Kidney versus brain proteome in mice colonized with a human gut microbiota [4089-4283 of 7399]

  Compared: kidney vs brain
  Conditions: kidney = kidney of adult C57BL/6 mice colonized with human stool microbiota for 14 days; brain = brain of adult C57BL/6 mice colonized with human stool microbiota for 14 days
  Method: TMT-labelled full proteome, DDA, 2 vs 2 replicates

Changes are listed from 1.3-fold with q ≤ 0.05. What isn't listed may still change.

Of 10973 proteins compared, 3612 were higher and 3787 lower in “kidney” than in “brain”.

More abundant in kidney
  Reep4	1.8-fold, 2/2 agree
  Piga	1.8-fold, 2/2 agree
  F10	1.8-fold, 2/2 agree
  Tmem120a	1.8-fold, 2/2 agree
  Nudt13	1.8-fold, 2/2 agree
  Zfp444	1.8-fold, 2/2 agree
  Dhdds	1.8-fold, 2/2 agree
  Nmi	1.8-fold, 2/2 agree
  Lyrm2	1.8-fold, 2/2 agree
  Ccser1	1.8-fold, 2/2 agree
  Riox2	1.8-fold, 2/2 agree
  Ndufaf1	1.8-fold, 2/2 agree
  Ctnnd1	1.8-fold, 2/2 agree
  Ccdc47	1.8-fold, 2/2 agree
  Irx2	1.8-fold, 2/2 agree
  Aspdh	1.8-fold, 2/2 agree
  Unc45a	1.8-fold, 2/2 agree
  Rufy1	1.8-fold, 2/2 agree
  Arl6ip1	1.8-fold, 2/2 agree
  Upp2	1.8-fold, 2/2 agree
  Mrps16	1.8-fold, 2/2 agree
  Dis3	1.8-fold, 2/2 agree
  Llph	1.8-fold, 2/2 agree
  Nme6	1.8-fold, 2/2 agree
  Slc6a6	1.7-fold, 2/2 agree
  Copz2	1.7-fold, 2/2 agree
  Entpd8	1.7-fold, 2/2 agree
  Phf11	1.7-fold, 2/2 agree
  Dld	1.7-fold, 2/2 agree
  Atg16l2	1.7-fold, 2/2 agree
  Afg2a	1.7-fold, 2/2 agree
  Fam20b	1.7-fold, 2/2 agree
  Sirt7	1.7-fold, 2/2 agree
  Pdia3	1.7-fold, 2/2 agree
  Rft1	1.7-fold, 2/2 agree
  Nfkb2	1.7-fold, 2/2 agree
  Ttyh2	1.7-fold, 2/2 agree
  Grpel2	1.7-fold, 2/2 agree
  Psme2	1.7-fold, 2/2 agree
  Lman1	1.7-fold, 2/2 agree
  Ddt	1.7-fold, 2/2 agree
  Sod1	1.7-fold, 2/2 agree
  Apba3	1.7-fold, 2/2 agree
  Dnm2	1.7-fold, 2/2 agree
  Tuft1	1.7-fold, 2/2 agree
  Copz1	1.7-fold, 2/2 agree
  Traf3ip1	1.7-fold, 2/2 agree
  Ifitm3	1.7-fold, 2/2 agree
  Rnf213	1.7-fold, 2/2 agree
  Svil	1.7-fold, 2/2 agree
  Tmco3	1.7-fold, 2/2 agree
  Tm9sf3	1.7-fold, 2/2 agree
  Gpx4	1.7-fold, 2/2 agree
  Mrc2	1.7-fold, 2/2 agree
  Iqgap2	1.7-fold, 2/2 agree
  Tex264	1.7-fold, 2/2 agree
  Pdcl3	1.7-fold, 2/2 agree
  Swap70	1.7-fold, 2/2 agree
  Afap1l2	1.7-fold, 2/2 agree
  Polg2	1.7-fold, 2/2 agree
  Esrp2	1.7-fold, 2/2 agree
  Gimap9	1.7-fold, 2/2 agree
  Jmjd8	1.7-fold, 2/2 agree
  Plpbp	1.7-fold, 2/2 agree
  Fgfr4	1.7-fold, 2/2 agree
  Fmc1	1.7-fold, 2/2 agree
  Pex16	1.7-fold, 2/2 agree
  Mrps25	1.7-fold, 2/2 agree
  Pstpip2	1.7-fold, 2/2 agree
  Cdk8	1.7-fold, 2/2 agree
  Ctnna1	1.7-fold, 2/2 agree
  Psme1	1.7-fold, 2/2 agree
  Mcl1	1.7-fold, 2/2 agree
  Tcaf2	1.7-fold, 2/2 agree
  Cav2	1.7-fold, 2/2 agree
  Ftsj1	1.7-fold, 2/2 agree
  B4galnt3	1.7-fold, 2/2 agree
  Aagab	1.7-fold, 2/2 agree
  Uqcc3	1.7-fold, 2/2 agree
  Serpinb9	1.7-fold, 2/2 agree
  Txnrd1	1.7-fold, 2/2 agree
  Hsd17b2	1.7-fold, 2/2 agree
  Pusl1	1.7-fold, 2/2 agree
  Alpl	1.7-fold, 2/2 agree
  Ifnar2	1.7-fold, 2/2 agree
  Lclat1	1.7-fold, 2/2 agree
  Tbl3	1.7-fold, 2/2 agree
  Grpel1	1.7-fold, 2/2 agree
  Mbd2	1.7-fold, 2/2 agree
  Pex2	1.7-fold, 2/2 agree
  Farp2	1.7-fold, 2/2 agree
  Pmpcb	1.7-fold, 2/2 agree
  Arcn1	1.7-fold, 2/2 agree
  Znf629	1.7-fold, 2/2 agree
  Gabpb2	1.7-fold, 2/2 agree
  Actc1	1.7-fold, 2/2 agree
  Plce1	1.7-fold, 2/2 agree

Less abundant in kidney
  Capn5	2.1-fold, 2/2 agree
  Avl9	2.1-fold, 2/2 agree
  Fn3k	2.1-fold, 2/2 agree
  Insc	2.1-fold, 2/2 agree
  Rab33b	2.1-fold, 2/2 agree
  Fmnl2	2.1-fold, 2/2 agree
  Cltb	2.1-fold, 2/2 agree
  Cdh10	2.1-fold, 2/2 agree
  Pja2	2.1-fold, 2/2 agree
  Zfp217	2.1-fold, 2/2 agree
  Micu1	2.1-fold, 2/2 agree
  Sh3bgrl2	2.1-fold, 2/2 agree
  Slc25a14	2.1-fold, 2/2 agree
  Ranbp1	2.1-fold, 2/2 agree
  Cfap410	2.1-fold, 2/2 agree
  Strn	2.1-fold, 2/2 agree
  Nyap1	2.1-fold, 2/2 agree
  Gramd1a	2.1-fold, 2/2 agree
  Csnk2b	2.1-fold, 2/2 agree
  Rb1cc1	2.1-fold, 2/2 agree
  Mpped2	2.1-fold, 2/2 agree
  Cyth3	2.1-fold, 2/2 agree
  Tomm40l	2.1-fold, 2/2 agree
  Plcxd2	2.1-fold, 2/2 agree
  Dcbld2	2.1-fold, 2/2 agree
  Cdh11	2.1-fold, 2/2 agree
  Barhl2	2.1-fold, 2/2 agree
  Bcl11b	2.1-fold, 2/2 agree
  Tbpl1	2.1-fold, 2/2 agree
  Kif21b	2.1-fold, 2/2 agree
  Gls	2.1-fold, 2/2 agree
  Slc9c1	2.1-fold, 2/2 agree
  Ddx60	2.1-fold, 2/2 agree
  Dip2c	2.1-fold, 2/2 agree
  Ighmbp2	2.1-fold, 2/2 agree
  Gpr151	2.1-fold, 2/2 agree
  Clcn2	2.1-fold, 2/2 agree
  Acsl3	2.1-fold, 2/2 agree
  Ptchd4	2.1-fold, 2/2 agree
  Pdp1	2.1-fold, 2/2 agree
  Il1rapl2	2.1-fold, 2/2 agree
  Bmpr1a	2.1-fold, 2/2 agree
  Cand1	2.1-fold, 2/2 agree
  Kctd1	2.1-fold, 2/2 agree
  Adam15	2.1-fold, 2/2 agree
  Dok4	2.1-fold, 2/2 agree
  Ado	2.1-fold, 2/2 agree
  Hspa2	2.1-fold, 2/2 agree
  Fcho1	2.1-fold, 2/2 agree
  Man1b1	2.1-fold, 2/2 agree
  Sec14l2	2.1-fold, 2/2 agree
  Trappc14	2.1-fold, 2/2 agree
  Bcr	2.1-fold, 2/2 agree
  Crhbp	2.1-fold, 2/2 agree
  Flrt2	2.1-fold, 2/2 agree
  Rasa1	2.1-fold, 2/2 agree
  Snx10	2.1-fold, 2/2 agree
  Kctd3	2.1-fold, 2/2 agree
  Ppm1l	2.1-fold, 2/2 agree
  Sema5a	2.1-fold, 2/2 agree
  Grik3	2.1-fold, 2/2 agree
  Lrp1	2.1-fold, 2/2 agree
  Prmt1	2.1-fold, 2/2 agree
  Abhd6	2.1-fold, 2/2 agree
  Pdpk1	2.1-fold, 2/2 agree
  Abca2	2.1-fold, 2/2 agree
  C2cd5	2.1-fold, 2/2 agree
  Q8K039, Uncharacterized protein KIAA1143 homolog	2.1-fold, 2/2 agree
  Selenom	2.1-fold, 2/2 agree
  Tusc3	2.1-fold, 2/2 agree
  Kcnt1	2.1-fold, 2/2 agree
  Zcchc24	2.1-fold, 2/2 agree
  Sms	2.1-fold, 2/2 agree
  Q8BGK9, Uncharacterized protein C3orf18 homolog	2.1-fold, 2/2 agree
  Dgcr2	2.1-fold, 2/2 agree
  Depdc5	2.1-fold, 2/2 agree
  Tnpo2	2.1-fold, 2/2 agree
  Csnk1g1	2.1-fold, 2/2 agree
  Cfap298	2.1-fold, 2/2 agree
  Dusp3	2.1-fold, 2/2 agree
  Pde4b	2.1-fold, 2/2 agree
  Haus2	2.1-fold, 2/2 agree
  Hmgcll1	2.1-fold, 2/2 agree
  Pcdh10	2.1-fold, 2/2 agree
  Cacnb3	2.1-fold, 2/2 agree
  S100a16	2.1-fold, 2/2 agree
  Plcg1	2.1-fold, 2/2 agree
  Grb10	2.1-fold, 2/2 agree
  Kcnj13	2.1-fold, 2/2 agree
  Appl1	2.1-fold, 2/2 agree
  Map4k4	2.1-fold, 2/2 agree
  Zc3h6	2.1-fold, 2/2 agree
  Taok2	2.1-fold, 2/2 agree
  Rbm15b	2.1-fold, 2/2 agree
  Tctn2	2.1-fold, 2/2 agree
  Tenm3	2.1-fold, 2/2 agree
  Ptpn11	2.1-fold, 2/2 agree
  Arhgap25	2.1-fold, 2/2 agree